**Proteins of CD138-enriched bone marrow myeloma cells from multiple myeloma patients at diagnosis [1-396 of 5944]**

Bone marrow was aspirated from the iliac crest of multiple myeloma patients before treatment, and myeloma plasma cells were enriched by magnetic selection for the surface marker CD138 (syndecan-1). These patients later relapsed on or shortly after lenalidomide-containing therapy. The protein content was measured by isobaric-tag mass spectrometry.

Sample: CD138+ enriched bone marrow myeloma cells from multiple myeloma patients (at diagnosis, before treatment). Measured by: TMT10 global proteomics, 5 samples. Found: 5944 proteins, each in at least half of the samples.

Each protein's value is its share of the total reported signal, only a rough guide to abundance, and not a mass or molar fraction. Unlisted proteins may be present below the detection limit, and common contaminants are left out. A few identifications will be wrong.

| gene | protein name | amount (%) |
| --- | --- | --- |
| HSP90B1 | Endoplasmin | 0.71 |
| MYH9/MYH7/MYH8/… | Myosin-9 | 0.51 |
| ACTB/POTEKP | Actin, cytoplasmic 1 | 0.49 |
| AHNAK | Neuroblast differentiation-associated protein AHNAK | 0.44 |
| VIM/DES | Vimentin | 0.43 |
| PDIA4 | Protein disulfide-isomerase A4 | 0.41 |
| PLEC | Plectin | 0.4 |
| RRBP1 | Ribosome-binding protein 1 | 0.36 |
| TLN1 | Talin-1 | 0.35 |
| LMNA | Prelamin-A/C | 0.34 |
| P4HB | Protein disulfide-isomerase | 0.34 |
| HSPA5 | Endoplasmic reticulum chaperone BiP | 0.33 |
| FLNA | Filamin-A | 0.29 |
| HSP90AB1/HSP90AB3P/HSP90AB2P | Heat shock protein HSP 90-beta | 0.28 |
| PRKDC | DNA-dependent protein kinase catalytic subunit | 0.27 |
| TXNDC5 | Thioredoxin domain-containing protein 5 | 0.27 |
| DYNC1H1 | Cytoplasmic dynein 1 heavy chain 1 | 0.25 |
| HSPA8 | Heat shock cognate 71 kDa protein | 0.25 |
| PDIA3 | Protein disulfide-isomerase A3 | 0.25 |
| EEF1A1P5/EEF1A1/EEF1A2 | Putative elongation factor 1-alpha-like 3 | 0.24 |
| TUBB4B/TUBB8 | Tubulin beta-4B chain | 0.24 |
| SPTAN1 | Spectrin alpha chain, non-erythrocytic 1 | 0.23 |
| EEF2 | Elongation factor 2 | 0.23 |
| MSN/NF2 | Moesin | 0.23 |
| HSPD1 | 60 kDa heat shock protein, mitochondrial | 0.23 |
| ENO1 | Alpha-enolase | 0.22 |
| H2BC21/H2BC3/H2BC17/… | Histone H2B type 2-E | 0.22 |
| PPIB | Peptidyl-prolyl cis-trans isomerase B | 0.21 |
| EPRS1 | Bifunctional glutamate/proline--tRNA ligase | 0.21 |
| VCL | Vinculin | 0.2 |
| NCL | Nucleolin | 0.2 |
| PARP1 | Poly [ADP-ribose] polymerase 1 | 0.2 |
| LMNB1 | Lamin-B1 | 0.2 |
| GAPDH/GAPDHS | Glyceraldehyde-3-phosphate dehydrogenase | 0.2 |
| HYOU1/TEX15 | Hypoxia up-regulated protein 1 | 0.19 |
| CALR | Calreticulin | 0.19 |
| ALDOA | Fructose-bisphosphate aldolase A | 0.19 |
| IGHA1/IGHA2 | Immunoglobulin heavy constant alpha 1 | 0.18 |
| EIF3A | Eukaryotic translation initiation factor 3 subunit A | 0.18 |
| PGK1/PGK2 | Phosphoglycerate kinase 1 | 0.18 |
| HNRNPM | Heterogeneous nuclear ribonucleoprotein M | 0.17 |
| ANXA6 | Annexin A6 | 0.17 |
| H2AX/H2AC14/H2AC12/… | Histone H2AX | 0.17 |
| ACO2 | Aconitate hydratase, mitochondrial | 0.17 |
| SUB1 | Activated RNA polymerase II transcriptional coactivator p15 | 0.17 |
| SND1 | Staphylococcal nuclease domain-containing protein 1 | 0.16 |
| VCP | Transitional endoplasmic reticulum ATPase | 0.16 |
| ALDH1L2/ALDH1L1 | Mitochondrial 10-formyltetrahydrofolate dehydrogenase | 0.16 |
| COPA | Coatomer subunit alpha | 0.16 |
| TUFM | Elongation factor Tu, mitochondrial | 0.16 |
| HNRNPK | Heterogeneous nuclear ribonucleoprotein K | 0.16 |
| UBA1 | Ubiquitin-like modifier-activating enzyme 1 | 0.16 |
| USO1/DENND4C | General vesicular transport factor p115 | 0.15 |
| CANX | Calnexin | 0.15 |
| SPTBN1 | Spectrin beta chain, non-erythrocytic 1 | 0.15 |
| RANBP2/RGPD5/RGPD8/… | E3 SUMO-protein ligase RanBP2 | 0.15 |
| HNRNPU | Heterogeneous nuclear ribonucleoprotein U | 0.15 |
| PRDX1 | Peroxiredoxin-1 | 0.15 |
| H1-4/H1-1/H1-6 | Histone H1.4 | 0.15 |
| LMNB2 | Lamin-B2 | 0.15 |
| HDLBP | Vigilin | 0.15 |
| RPN1 | Dolichyl-diphosphooligosaccharide--protein glycosyltransferase subunit 1 | 0.15 |
| ATP5F1A | ATP synthase F(1) complex subunit alpha, mitochondrial | 0.15 |
| NUMA1 | Nuclear mitotic apparatus protein 1 | 0.15 |
| TKT | Transketolase | 0.14 |
| CKAP4 | Cytoskeleton-associated protein 4 | 0.14 |
| IDH2 | Isocitrate dehydrogenase [NADP], mitochondrial | 0.14 |
| GANAB | Neutral alpha-glucosidase AB | 0.14 |
| HNRNPA2B1 | Heterogeneous nuclear ribonucleoproteins A2/B1 | 0.14 |
| UGGT1 | UDP-glucose:glycoprotein glucosyltransferase 1 | 0.14 |
| CORO1A | Coronin-1A | 0.14 |
| PKM | Pyruvate kinase PKM | 0.13 |
| CLTC/CLTCL1 | Clathrin heavy chain 1 | 0.13 |
| STIP1 | Stress-induced-phosphoprotein 1 | 0.13 |
| MDH2 | Malate dehydrogenase, mitochondrial | 0.13 |
| TPR | Nucleoprotein TPR | 0.13 |
| EIF4A1 | Eukaryotic initiation factor 4A-I | 0.13 |
| HSPA9 | Stress-70 protein, mitochondrial | 0.13 |
| GOLGB1/CGAS | Golgin subfamily B member 1 | 0.13 |
| RPS3 | Small ribosomal subunit protein uS3 | 0.12 |
| PABPC1/PABPC3/PABPC1L | Polyadenylate-binding protein 1 | 0.12 |
| RPL6 | Large ribosomal subunit protein eL6 | 0.12 |
| HADHA | Trifunctional enzyme subunit alpha, mitochondrial | 0.12 |
| S100A8 | Protein S100-A8 | 0.12 |
| ACTN4/ACTN3 | Alpha-actinin-4 | 0.12 |
| EEF1G | Elongation factor 1-gamma | 0.12 |
| TALDO1 | Transaldolase | 0.12 |
| GPI | Glucose-6-phosphate isomerase | 0.12 |
| COPG1 | Coatomer subunit gamma-1 | 0.12 |
| SMC3 | Structural maintenance of chromosomes protein 3 | 0.12 |
| ATP5F1B | ATP synthase F(1) complex subunit beta, mitochondrial | 0.12 |
| ACADVL | Very long-chain specific acyl-CoA dehydrogenase, mitochondrial | 0.12 |
| LRPPRC | Leucine-rich PPR motif-containing protein, mitochondrial | 0.12 |
| GCN1 | Stalled ribosome sensor GCN1 | 0.12 |
| VARS1 | Valine--tRNA ligase | 0.12 |
| COPB2 | Coatomer subunit beta' | 0.12 |
| YWHAE | 14-3-3 protein epsilon | 0.12 |
| NME2/NME2P1 | Nucleoside diphosphate kinase B | 0.12 |
| HBA1 | Hemoglobin subunit alpha | 0.11 |
| ILF3 | Interleukin enhancer-binding factor 3 | 0.11 |
| TPI1 | Triosephosphate isomerase | 0.11 |
| RPL3/RPL3L | Large ribosomal subunit protein uL3 | 0.11 |
| LTA4H | Leukotriene A-4 hydrolase | 0.11 |
| LDHB | L-lactate dehydrogenase B chain | 0.11 |
| EIF4G1 | Eukaryotic translation initiation factor 4 gamma 1 | 0.11 |
| TUBA1B/TUBA1A/TUBA1C | Tubulin alpha-1B chain | 0.11 |
| TPM3 | Tropomyosin alpha-3 chain | 0.11 |
| MTDH | Protein LYRIC | 0.11 |
| RACK1 | Small ribosomal subunit protein RACK1 | 0.11 |
| NNT | NAD(P) transhydrogenase, mitochondrial | 0.11 |
| AARS1 | Alanine--tRNA ligase, cytoplasmic | 0.11 |
| KTN1 | Kinectin | 0.11 |
| XRCC5 | X-ray repair cross-complementing protein 5 | 0.11 |
| ANXA5 | Annexin A5 | 0.1 |
| NONO | Non-POU domain-containing octamer-binding protein | 0.1 |
| HADHB | Trifunctional enzyme subunit beta, mitochondrial | 0.1 |
| CCT5 | T-complex protein 1 subunit epsilon | 0.1 |
| BCAP31 | B-cell receptor-associated protein 31 | 0.1 |
| MDH1 | Malate dehydrogenase, cytoplasmic | 0.1 |
| PPIA/PPIAL4F/PPIAL4C/… | Peptidyl-prolyl cis-trans isomerase A | 0.1 |
| RPL5 | Large ribosomal subunit protein uL18 | 0.1 |
| HSP90AA1/HSP90AA5P/HSP90AA2P | Heat shock protein HSP 90-alpha | 0.1 |
| FUBP1 | Far upstream element-binding protein 1 | 0.099 |
| PARK7 | Parkinson disease protein 7 | 0.099 |
| CCT8 | T-complex protein 1 subunit theta | 0.099 |
| CAND1 | Cullin-associated NEDD8-dissociated protein 1 | 0.098 |
| SMC1A | Structural maintenance of chromosomes protein 1A | 0.098 |
| SFPQ | Splicing factor, proline- and glutamine-rich | 0.098 |
| HUWE1 | E3 ubiquitin-protein ligase HUWE1 | 0.097 |
| MTHFD1 | C-1-tetrahydrofolate synthase, cytoplasmic | 0.097 |
| PSAP | Prosaposin | 0.097 |
| HSPA4 | Heat shock 70 kDa protein 4 | 0.097 |
| HSPA1B/HSPA1A | Heat shock 70 kDa protein 1B | 0.095 |
| ARHGDIB | Rho GDP-dissociation inhibitor 2 | 0.095 |
| AHCY | Adenosylhomocysteinase | 0.095 |
| NDUFS1 | NADH-ubiquinone oxidoreductase 75 kDa subunit, mitochondrial | 0.093 |
| GFPT1/GFPT2 | Glutamine--fructose-6-phosphate aminotransferase [isomerizing] 1 | 0.093 |
| ANXA1 | Annexin A1 | 0.093 |
| NPM1 | Nucleophosmin | 0.092 |
| PSME1 | Proteasome activator complex subunit 1 | 0.092 |
| LDHA | L-lactate dehydrogenase A chain | 0.092 |
| IQGAP1/IQGAP3 | Ras GTPase-activating-like protein IQGAP1 | 0.092 |
| ATP2A2 | Sarcoplasmic/endoplasmic reticulum calcium ATPase 2 | 0.092 |
| UFL1 | E3 UFM1-protein ligase 1 | 0.092 |
| LAP3 | Cytosol aminopeptidase | 0.092 |
| PEBP1 | Phosphatidylethanolamine-binding protein 1 | 0.091 |
| TOP2B | DNA topoisomerase 2-beta | 0.09 |
| CTSG | Cathepsin G | 0.09 |
| SNRNP200/KIF27 | U5 small nuclear ribonucleoprotein 200 kDa helicase | 0.09 |
| SLC25A6 | ADP/ATP translocase 3 | 0.09 |
| RBMX/RBMXL2/RBMXL3 | RNA-binding motif protein, X chromosome | 0.089 |
| NSF | Vesicle-fusing ATPase | 0.089 |
| RPS9 | Small ribosomal subunit protein uS4 | 0.089 |
| GSTP1 | Glutathione S-transferase P | 0.088 |
| SEC31A | Protein transport protein Sec31A | 0.088 |
| SDHA | Succinate dehydrogenase [ubiquinone] flavoprotein subunit, mitochondrial | 0.088 |
| MIA3 | Transport and Golgi organization protein 1 homolog | 0.088 |
| TCOF1 | Treacle protein | 0.087 |
| PHB2 | Prohibitin-2 | 0.087 |
| ANXA2/ANXA2P2 | Annexin A2 | 0.087 |
| LCP1 | Plastin-2 | 0.087 |
| SF3B1 | Splicing factor 3B subunit 1 | 0.086 |
| PFN1 | Profilin-1 | 0.086 |
| RPS3A | Small ribosomal subunit protein eS1 | 0.085 |
| SUCLG2 | Succinate--CoA ligase [GDP-forming] subunit beta, mitochondrial | 0.085 |
| RPLP0/RPLP0P6 | Large ribosomal subunit protein uL10 | 0.085 |
| GOT1 | Aspartate aminotransferase, cytoplasmic | 0.085 |
| RPS4X/RPS4Y2/RPS4Y1 | Small ribosomal subunit protein eS4, X isoform | 0.084 |
| RPL4 | Large ribosomal subunit protein uL4 | 0.084 |
| EIF4B | Eukaryotic translation initiation factor 4B | 0.084 |
| GDI2 | Rab GDP dissociation inhibitor beta | 0.083 |
| ACLY | ATP-citrate synthase | 0.083 |
| PGM1 | Phosphoglucomutase-1 | 0.083 |
| CFL1 | Cofilin-1 | 0.083 |
| ETFB | Electron transfer flavoprotein subunit beta | 0.082 |
| HP1BP3 | Heterochromatin protein 1-binding protein 3 | 0.082 |
| ARCN1 | Coatomer subunit delta | 0.082 |
| MACROH2A1 | Core histone macro-H2A.1 | 0.082 |
| DDX1 | ATP-dependent RNA helicase DDX1 | 0.081 |
| ALDH9A1 | 4-trimethylaminobutyraldehyde dehydrogenase | 0.081 |
| CAP1 | Adenylyl cyclase-associated protein 1 | 0.081 |
| ALDH6A1 | Methylmalonate-semialdehyde/malonate-semialdehyde dehydrogenase [acylating], mitochondrial | 0.081 |
| PA2G4 | Proliferation-associated protein 2G4 | 0.081 |
| STAT1 | Signal transducer and activator of transcription 1-alpha/beta | 0.081 |
| DHX9/SH3RF1 | ATP-dependent RNA helicase A | 0.08 |
| DDX5 | Probable ATP-dependent RNA helicase DDX5 | 0.08 |
| PRKCSH | Glucosidase 2 subunit beta | 0.08 |
| LONP1 | Lon protease homolog, mitochondrial | 0.08 |
| GSN | Gelsolin | 0.079 |
| RPL10A | Large ribosomal subunit protein uL1 | 0.079 |
| TOP1 | DNA topoisomerase 1 | 0.079 |
| DECR1 | 2,4-dienoyl-CoA reductase [(3E)-enoyl-CoA-producing], mitochondrial | 0.078 |
| TCP1 | T-complex protein 1 subunit alpha | 0.077 |
| YWHAZ | 14-3-3 protein zeta/delta | 0.077 |
| EZR | Ezrin | 0.077 |
| PRKCD | Protein kinase C delta type | 0.077 |
| IARS1 | Isoleucine--tRNA ligase, cytoplasmic | 0.077 |
| HNRNPC | Heterogeneous nuclear ribonucleoproteins C1/C2 | 0.077 |
| PLCG2 | 1-phosphatidylinositol 4,5-bisphosphate phosphodiesterase gamma-2 | 0.077 |
| PDCD6IP | Programmed cell death 6-interacting protein | 0.077 |
| RAD50/SEL1L2 | DNA repair protein RAD50 | 0.077 |
| PRDX2 | Peroxiredoxin-2 | 0.076 |
| ACAT1 | Acetyl-CoA acetyltransferase, mitochondrial | 0.076 |
| NANS | N-acetylneuraminate-9-phosphate synthase | 0.076 |
| DEFA1 | Neutrophil defensin 1 | 0.076 |
| CCT3 | T-complex protein 1 subunit gamma | 0.076 |
| SPTA1 | Spectrin alpha chain, erythrocytic 1 | 0.076 |
| DDX46 | Probable ATP-dependent RNA helicase DDX46 | 0.075 |
| MACF1 | Microtubule-actin cross-linking factor 1, isoforms 1/2/3/4/5 | 0.075 |
| LARS1 | Leucine--tRNA ligase, cytoplasmic | 0.075 |
| PCBP1 | Poly(rC)-binding protein 1 | 0.075 |
| SSB | Lupus La protein | 0.075 |
| SRPRA | Signal recognition particle receptor subunit alpha | 0.074 |
| CALM2 | EF-hand calcium-binding domain-containing protein 11 | 0.074 |
| GOLGA3 | Golgin subfamily A member 3 | 0.074 |
| IMMT | MICOS complex subunit MIC60 | 0.073 |
| EIF3C/EIF3CL | Eukaryotic translation initiation factor 3 subunit C | 0.073 |
| LGALS1 | Galectin-1 | 0.073 |
| PRPF8 | Pre-mRNA-processing-splicing factor 8 | 0.073 |
| IARS2 | Isoleucine--tRNA ligase, mitochondrial | 0.073 |
| IFI16 | Gamma-interferon-inducible protein 16 | 0.072 |
| MAP4 | Microtubule-associated protein 4 | 0.072 |
| CAST | Calpastatin | 0.072 |
| RPS2 | Small ribosomal subunit protein uS5 | 0.072 |
| ACADM | Medium-chain specific acyl-CoA dehydrogenase, mitochondrial | 0.072 |
| ECH1 | Delta(3,5)-Delta(2,4)-dienoyl-CoA isomerase, mitochondrial | 0.072 |
| NOP56 | Nucleolar protein 56 | 0.071 |
| UQCRC2 | Cytochrome b-c1 complex subunit 2, mitochondrial | 0.071 |
| HNRNPR | Heterogeneous nuclear ribonucleoprotein R | 0.071 |
| UGP2 | UTP--glucose-1-phosphate uridylyltransferase | 0.07 |
| TOMM70 | Mitochondrial import receptor subunit TOM70 | 0.07 |
| HNRNPL | Heterogeneous nuclear ribonucleoprotein L | 0.07 |
| SRRT | Serrate RNA effector molecule homolog | 0.07 |
| MVP | Major vault protein | 0.069 |
| IQGAP2 | Ras GTPase-activating-like protein IQGAP2 | 0.069 |
| PSMD2 | 26S proteasome non-ATPase regulatory subunit 2 | 0.069 |
| HNRNPD | Heterogeneous nuclear ribonucleoprotein D0 | 0.069 |
| PABPC4 | Polyadenylate-binding protein 4 | 0.068 |
| CAD | Multifunctional protein CAD | 0.068 |
| EEF1D | Elongation factor 1-delta | 0.068 |
| YARS1 | Tyrosine--tRNA ligase, cytoplasmic | 0.068 |
| SMCHD1 | Structural maintenance of chromosomes flexible hinge domain-containing protein 1 | 0.068 |
| SF3B2 | Splicing factor 3B subunit 2 | 0.067 |
| RTCB | RNA-splicing ligase RtcB homolog | 0.067 |
| WARS1 | Tryptophan--tRNA ligase, cytoplasmic | 0.067 |
| PTMA | Prothymosin alpha | 0.067 |
| SAFB | Scaffold attachment factor B1 | 0.067 |
| DARS1 | Aspartate--tRNA ligase, cytoplasmic | 0.067 |
| ERAP1 | Endoplasmic reticulum aminopeptidase 1 | 0.067 |
| PSMA1 | Proteasome subunit alpha type-1 | 0.066 |
| HNRNPUL1 | Heterogeneous nuclear ribonucleoprotein U-like protein 1 | 0.066 |
| ADAR | Double-stranded RNA-specific adenosine deaminase | 0.066 |
| EEA1 | Early endosome antigen 1 | 0.066 |
| CD59 | CD59 glycoprotein | 0.066 |
| SAE1 | SUMO-activating enzyme subunit 1 | 0.066 |
| CCT7 | T-complex protein 1 subunit eta | 0.065 |
| EIF2S2 | Eukaryotic translation initiation factor 2 subunit 2 | 0.065 |
| UBR4 | E3 ubiquitin-protein ligase UBR4 | 0.065 |
| SQOR | Sulfide:quinone oxidoreductase, mitochondrial | 0.065 |
| TRAP1 | Heat shock protein 75 kDa, mitochondrial | 0.065 |
| TRIP11 | Thyroid receptor-interacting protein 11 | 0.065 |
| CAPZB | F-actin-capping protein subunit beta | 0.064 |
| DDX3X | ATP-dependent RNA helicase DDX3X | 0.064 |
| RPS27A | Ubiquitin-ribosomal protein eS31 fusion protein | 0.064 |
| FASN | Fatty acid synthase | 0.064 |
| ATAD3A/ATAD3C | ATPase family AAA domain-containing protein 3A | 0.064 |
| DDB1 | DNA damage-binding protein 1 | 0.064 |
| MKI67 | Proliferation marker protein Ki-67 | 0.064 |
| CDK5RAP3 | CDK5 regulatory subunit-associated protein 3 | 0.064 |
| APEX1 | DNA repair nuclease/redox regulator APEX1 | 0.064 |
| CSDE1 | Cold shock domain-containing protein E1 | 0.064 |
| SPTB | Spectrin beta chain, erythrocytic | 0.063 |
| USP7 | Ubiquitin carboxyl-terminal hydrolase 7 | 0.063 |
| EFTUD2 | 116 kDa U5 small nuclear ribonucleoprotein component | 0.063 |
| CAT | Catalase | 0.063 |
| NES | Nestin | 0.063 |
| RARS1 | Arginine--tRNA ligase, cytoplasmic | 0.063 |
| ACTR2 | Actin-related protein 2 | 0.063 |
| IDE | Insulin-degrading enzyme | 0.063 |
| PYGB/PYGM | Glycogen phosphorylase, brain form | 0.063 |
| OXCT1/OXCT2 | Succinyl-CoA:3-ketoacid coenzyme A transferase 1, mitochondrial | 0.063 |
| ERP29 | Endoplasmic reticulum resident protein 29 | 0.063 |
| LMAN2 | Vesicular integral-membrane protein VIP36 | 0.063 |
| RPS16 | Small ribosomal subunit protein uS9 | 0.062 |
| RNF213 | E3 ubiquitin-protein ligase RNF213 | 0.062 |
| RPL7 | Large ribosomal subunit protein uL30 | 0.062 |
| GLUD1/GLUD2 | Glutamate dehydrogenase 1, mitochondrial | 0.062 |
| PTK2B | Protein-tyrosine kinase 2-beta | 0.062 |
| CSE1L | Exportin-2 | 0.062 |
| XRCC6 | X-ray repair cross-complementing protein 6 | 0.062 |
| AK2 | Adenylate kinase 2, mitochondrial | 0.061 |
| GART | Trifunctional purine biosynthetic protein adenosine-3 | 0.061 |
| CD38 | ADP-ribosyl cyclase/cyclic ADP-ribose hydrolase 1 | 0.061 |
| HNRNPUL2 | Heterogeneous nuclear ribonucleoprotein U-like protein 2 | 0.061 |
| SF3B3 | Splicing factor 3B subunit 3 | 0.061 |
| TPP2 | Tripeptidyl-peptidase 2 | 0.061 |
| RPL23A | Large ribosomal subunit protein uL23 | 0.061 |
| CDV3 | Protein CDV3 homolog | 0.061 |
| H1-5 | Histone H1.5 | 0.061 |
| PSME2 | Proteasome activator complex subunit 2 | 0.061 |
| HCLS1 | Hematopoietic lineage cell-specific protein | 0.061 |
| MESD | LRP chaperone MESD | 0.061 |
| FERMT3 | Fermitin family homolog 3 | 0.06 |
| TES | Testin | 0.06 |
| PDIA6 | Protein disulfide-isomerase A6 | 0.06 |
| TRIM28 | Transcription intermediary factor 1-beta | 0.06 |
| SEC16A | Protein transport protein Sec16A | 0.06 |
| ANP32A/ANP32D/ANP32CP | Acidic leucine-rich nuclear phosphoprotein 32 family member A | 0.06 |
| SLC25A24 | Mitochondrial adenyl nucleotide antiporter SLC25A24 | 0.06 |
| GLG1 | Golgi apparatus protein 1 | 0.06 |
| DDOST | Dolichyl-diphosphooligosaccharide--protein glycosyltransferase 48 kDa subunit | 0.059 |
| PHB1 | Prohibitin 1 | 0.059 |
| ATP13A1 | Endoplasmic reticulum transmembrane helix translocase | 0.059 |
| HDGF | Hepatoma-derived growth factor | 0.059 |
| HARS1 | Histidine--tRNA ligase, cytoplasmic | 0.059 |
| DDX17 | Probable ATP-dependent RNA helicase DDX17 | 0.059 |
| NUCB2 | Nucleobindin-2 | 0.059 |
| RAN | GTP-binding nuclear protein Ran | 0.059 |
| PDK1 | [Pyruvate dehydrogenase (acetyl-transferring)] kinase isozyme 1, mitochondrial | 0.059 |
| PRKCB | Protein kinase C beta type | 0.059 |
| EIF2S3/EIF2S3B | Eukaryotic translation initiation factor 2 subunit 3 | 0.058 |
| EIF2S1 | Eukaryotic translation initiation factor 2 subunit 1 | 0.058 |
| CCT4 | T-complex protein 1 subunit delta | 0.058 |
| GSPT1 | Eukaryotic peptide chain release factor GTP-binding subunit ERF3A | 0.058 |
| EIF5B | Eukaryotic translation initiation factor 5B | 0.058 |
| RPS11 | Small ribosomal subunit protein uS17 | 0.058 |
| RPL18A | Large ribosomal subunit protein eL20 | 0.058 |
| CCT6A/CCT6B | T-complex protein 1 subunit zeta | 0.058 |
| DNAJC1 | DnaJ homolog subfamily C member 1 | 0.058 |
| ARHGEF2 | Rho guanine nucleotide exchange factor 2 | 0.058 |
| PSMC2 | 26S proteasome regulatory subunit 7 | 0.058 |
| ECHS1 | Enoyl-CoA hydratase, mitochondrial | 0.058 |
| SUPT16H | FACT complex subunit SPT16 | 0.057 |
| RBM14 | RNA-binding protein 14 | 0.056 |
| SEC24C | Protein transport protein Sec24C | 0.056 |
| PSMD1 | 26S proteasome non-ATPase regulatory subunit 1 | 0.056 |
| ACAA2 | 3-ketoacyl-CoA thiolase, mitochondrial | 0.056 |
| CHD4/CHD5/CHD3 | Chromodomain-helicase-DNA-binding protein 4 | 0.056 |
| UCHL1 | Ubiquitin carboxyl-terminal hydrolase isozyme L1 | 0.056 |
| ARPC2 | Actin-related protein 2/3 complex subunit 2 | 0.056 |
| LRBA | Lipopolysaccharide-responsive and beige-like anchor protein | 0.056 |
| DLST | Dihydrolipoyllysine-residue succinyltransferase component of 2-oxoglutarate dehydrogenase complex, mitochondrial | 0.056 |
| NUP93 | Nuclear pore complex protein Nup93 | 0.056 |
| SERBP1 | SERPINE1 mRNA-binding protein 1 | 0.056 |
| RNH1 | Ribonuclease inhibitor | 0.056 |
| SRP72 | Signal recognition particle subunit SRP72 | 0.056 |
| MATR3 | Matrin-3 | 0.056 |
| PTPN6 | Tyrosine-protein phosphatase non-receptor type 6 | 0.055 |
| NUP214 | Nuclear pore complex protein Nup214 | 0.055 |
| ARFGAP3 | ADP-ribosylation factor GTPase-activating protein 3 | 0.055 |
| SRSF1 | Serine/arginine-rich splicing factor 1 | 0.055 |
| PSIP1 | PC4 and SFRS1-interacting protein | 0.055 |
| NUP205 | Nuclear pore complex protein Nup205 | 0.055 |
| HNRNPA0 | Heterogeneous nuclear ribonucleoprotein A0 | 0.055 |
| POLR2A | DNA-directed RNA polymerase II subunit RPB1 | 0.055 |
| HNRNPA3 | Heterogeneous nuclear ribonucleoprotein A3 | 0.055 |
| RPL13 | Large ribosomal subunit protein eL13 | 0.055 |
| DDX39B | Spliceosome RNA helicase DDX39B | 0.055 |
| PNN | Pinin | 0.055 |
| AIFM1 | Apoptosis-inducing factor 1, mitochondrial | 0.054 |
| CARS1 | Cysteine--tRNA ligase, cytoplasmic | 0.054 |
| OGDH | 2-oxoglutarate dehydrogenase complex component E1 | 0.054 |
| UTRN/DMD | Utrophin | 0.054 |
| SF3A1 | Splicing factor 3A subunit 1 | 0.054 |
| VPS13C | Intermembrane lipid transfer protein VPS13C | 0.054 |
| COX6B1 | Cytochrome c oxidase subunit 6B1 | 0.054 |
| PRDX3 | Thioredoxin-dependent peroxide reductase, mitochondrial | 0.054 |
| SMARCC2 | SWI/SNF complex subunit SMARCC2 | 0.054 |
| ADH5 | Alcohol dehydrogenase class-3 | 0.054 |
| PPP2R1A | Serine/threonine-protein phosphatase 2A 65 kDa regulatory subunit A alpha isoform | 0.054 |
| PSMA5 | Proteasome subunit alpha type-5 | 0.054 |
| GTF2I/GTF2IRD2 | General transcription factor II-I | 0.053 |
| SEC11C | Signal peptidase complex catalytic subunit SEC11C | 0.053 |
| HID1 | Protein HID1 | 0.053 |
| RPS6 | Small ribosomal subunit protein eS6 | 0.053 |
| FGA | Fibrinogen alpha chain | 0.053 |
| NUP153 | Nuclear pore complex protein Nup153 | 0.053 |
| PSMD13 | 26S proteasome non-ATPase regulatory subunit 13 | 0.053 |
| RALY | RNA-binding protein Raly | 0.053 |
| PGD | 6-phosphogluconate dehydrogenase, decarboxylating | 0.053 |
| ANXA11/ANXA13 | Annexin A11 | 0.052 |
| RPL28 | Large ribosomal subunit protein eL28 | 0.052 |
| CAMK2D | Calcium/calmodulin-dependent protein kinase type II subunit delta | 0.052 |
| CKAP5 | Cytoskeleton-associated protein 5 | 0.052 |
| RPS13 | Small ribosomal subunit protein uS15 | 0.052 |
| PHGDH | D-3-phosphoglycerate dehydrogenase | 0.052 |
| FMNL1 | Formin-like protein 1 | 0.052 |
| YWHAG | 14-3-3 protein gamma | 0.051 |
| CORO1C | Coronin-1C | 0.051 |
| PRDX6 | Peroxiredoxin-6 | 0.051 |
| KHSRP | Far upstream element-binding protein 2 | 0.051 |
| SUCLG1 | Succinate--CoA ligase [ADP/GDP-forming] subunit alpha, mitochondrial | 0.051 |
| TM9SF3 | Transmembrane 9 superfamily member 3 | 0.051 |
| IGKC | Immunoglobulin kappa constant | 0.051 |
| IL16 | Pro-interleukin-16 | 0.051 |
| RPN2 | Dolichyl-diphosphooligosaccharide--protein glycosyltransferase subunit 2 | 0.051 |

Endoplasmic reticulum chaperones and folding enzymes (endoplasmin, BiP, PDIA4, P4HB, TXNDC5, calreticulin) rank near the top, fitting plasma cells built to secrete large amounts of immunoglobulin, and an immunoglobulin alpha heavy chain is also prominent. Magnetic enrichment is not perfectly pure, so some proteins may come from other marrow cells carried over.